Mus musculus Aldoart2 – Fructose-bisphosphate aldolase

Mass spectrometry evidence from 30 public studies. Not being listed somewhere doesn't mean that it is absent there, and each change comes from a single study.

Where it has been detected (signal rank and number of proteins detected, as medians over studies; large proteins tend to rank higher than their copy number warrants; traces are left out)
- sperm: #68 of 4200 (3 studies, 32 to 320)
- pelvis: #320 of 6100 (1 study)
- Renca cells: #160 of 920 (1 study)
- femur: #410 of 6200 (1 study)
- forearm bone: #430 of 6400 (1 study)
- tendon: #310 of 2300 (1 study)
- calvaria: #480 of 4600 (1 study)
- testis: #620 of 3600 (3 studies, 230 to 710)
- pancreas: #1200 of 7900 (1 study)
- skeletal muscle: #980 of 4200 (4 studies, 320 to 1600)
- gonadal white adipocytes: #1600 of 7600 (1 study)
- somites: #1800 of 7500 (1 study)
- intestine: #1600 of 6000 (2 studies, 1300 to 2000)
- posterior presomitic mesoderm: #1900 of 7400 (1 study)
- anterior presomitic mesoderm: #2100 of 7500 (1 study)
- nucleus pulposus: #1700 of 4300 (1 study)
- bone marrow: #2300 of 6200 (1 study)
- nucleus accumbens: #3000 of 5400 (1 study)
- kidney: #3700 of 8200 (2 studies, 3200 to 4200)
- heart left ventricle: #3000 of 5100 (1 study)
- cardiomyocytes: #3400 of 5500 (1 study)
- MH22a cells: #3900 of 6300 (1 study)
- NSC-34 cells: #4200 of 6300 (1 study)
- N9 microglia: #4400 of 6300 (1 study)

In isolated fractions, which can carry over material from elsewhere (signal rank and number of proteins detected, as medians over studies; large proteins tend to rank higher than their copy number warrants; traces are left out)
- skeletal muscle, soluble fraction: #59 of 3100 (1 study)
- mesothelial cells, cytosol: #260 of 2600 (1 study)
- gonadal white adipocytes, culture medium: #470 of 6900 (1 study)
- mesothelial cells, membranes: #940 of 3700 (1 study)
- heart left ventricle, soluble fraction: #1500 of 5500 (1 study)
- cerebral cortex, synaptosomes: #1900 of 8100 (1 study)
- hippocampus, synaptosomes: #1900 of 8100 (1 study)
- cerebral cortex, cytosol: #1900 of 8200 (1 study)
- hippocampus, cytosol: #2300 of 7800 (1 study)

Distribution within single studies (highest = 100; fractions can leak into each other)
- bone marrow 100, spleen 27

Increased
- 4 weeks vs 1 week of age, in brain of C57BL/6J mice: 1.6× (n=9)
- postnatal day 5 vs day 2, in oocytes isolated from mouse ovaries: 6.5× (n=6)
- postnatal day 10 vs day 5, in oocytes isolated from mouse ovaries: 1.7× (n=6)
- postnatal day 15 vs day 10, in oocytes isolated from mouse ovaries: 1.6× (n=6)

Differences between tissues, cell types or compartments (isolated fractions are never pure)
- kidney vs brain, in Mus musculus: 1.4× lower (n=2)
- liver vs brain, in Mus musculus: 1.5× lower (n=2)